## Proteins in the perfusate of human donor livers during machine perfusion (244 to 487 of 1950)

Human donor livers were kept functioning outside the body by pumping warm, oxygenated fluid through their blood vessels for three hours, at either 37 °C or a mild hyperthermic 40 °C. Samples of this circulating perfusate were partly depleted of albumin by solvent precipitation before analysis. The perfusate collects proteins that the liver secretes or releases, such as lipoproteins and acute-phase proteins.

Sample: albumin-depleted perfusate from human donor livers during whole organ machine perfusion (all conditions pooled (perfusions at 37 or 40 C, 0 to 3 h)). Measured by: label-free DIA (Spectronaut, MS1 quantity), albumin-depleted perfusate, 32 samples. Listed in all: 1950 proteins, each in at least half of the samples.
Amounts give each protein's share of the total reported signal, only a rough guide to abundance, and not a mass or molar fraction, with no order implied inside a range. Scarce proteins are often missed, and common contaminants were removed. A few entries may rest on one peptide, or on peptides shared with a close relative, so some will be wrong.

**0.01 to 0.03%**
ABCB9
ACAT2
ACTN4
AGXT
AHCY
AKR1C2
AKR7A3
ALDH16A1
ALDH1L2
ALDH7A1
ALDH8A1
ALDOA
ANPEP
AP1M1
APOA1
APOE
APOF
APOM
APRT
ARCN1
ARPC1B
BCHE
BLVRA
BNC2
C4BPB
CALD1
CAP1
CAP2
CAPN1
CAPZA1
CAPZB
CARHSP1
CBS
CCDC141
CDH1
CFHR5
CHI3L1
CNDP1
COL18A1
COL1A1
COL6A1
COPB2
CORO1B
CORO1C
CPS1
CRYZ
CST3
DNPEP
DSP
ECM1
EIF2B3
ENO1
EPHX1
ESD
F10
FCGR3A
FREM2
GALK1
GALK2
GCLC
GDF15
GDI2
GGH
GLO1
GNMT
GPD1
GPLD1
GSR
H2BC11/H2BC17/H2BC3/…
HAGH
HGFAC
HMGCS1
HNRNPA1
HNRNPA2B1
HNRNPA3
HNRNPC
HPR
HSP90AA1
HSPA1A/HSPA1B
HSPA4
HSPA5
HSPB1
IGHV1-46
IGHV3-23
IGHV3-43D
IGHV6-1
IGKV1-5
IGKV2D-24/IGKV2-24
IGKV3D-11/IGKV3-11
IGKV3D-15
IGKV4-1
IL1RN
JAG2
KRT18
KRT8
LCN2
LGALS1
LGALS4
LMAN2
LTF
LUM
MASP1
MASP2
MAT2B
MDH1
MIF
MPO
MRC1
MSN
MSRA
MST1
MT1X
MYLK
NACA
NAPRT
NID1
NME2
NNMT
P4HB
PAICS
PBLD
PCBP1
PCOLCE
PFN1
PGM2
PHGDH
PKLR
PLXNB1
PNPO
PPBP
PPIB
PSAT1
PSMA1
PSMA4
PSMA6
PSMB7
PSMB8
PTGR1
PURA
PYGL
QSOX1
RAB15
RACK1
RAN
RDX
RPL10A
RPS15A
RPS20
RPS3
RRBP1
S100A8
SAMD15
SCLY
SDC1
SEC23A
SEC31A
SELENOP
SEMA4B
SERPINF1
SPTBN1
ST13
ST6GAL1
STBD1
STIP1
SULT1A1
TFG
TGFBI
TKFC
TNXB
TPI1
TPP2
TUBB
TUBB4B
UBA1
VASN
VSIG4
WDR1
XRCC5

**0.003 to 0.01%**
ACAA1
ACLY
ACSS2
AGAP2
AKR1C4
ANGPTL3
AOC3
ARF3/ARF1
ARF4
ARHGDIA
BHMT2
CAPZA2
CFHR4
CLEC3B
CRHBP
CTSL
DDX1
DPYD
EFEMP1
F5
FAM184A
FETUB
FH
FSCN1
GALT
GPX1
GSTZ1
H2AZ1/H2AZ2
HNRNPAB
HNRNPU
HSP90AB4P
IGD
IGHV2-5
IGHV3-35
IGHV3-49
LCAT
MINPP1
PCK2
PDLIM5
PROCR
PSMA3
RAB6A/RAB39A/RAB6B
RAP1B
RARRES2
RGN
RNPEP
RPL22
RPS3A
SAE1
SARS1
SEC14L2
SEPHS2
SERPINA11
SERPINA5
SERPINB1
SOD3
SORBS2
SUMF2
SVIL
TNC
TXNL1
UROC1
UTS2
VAPA
VWF
WBP2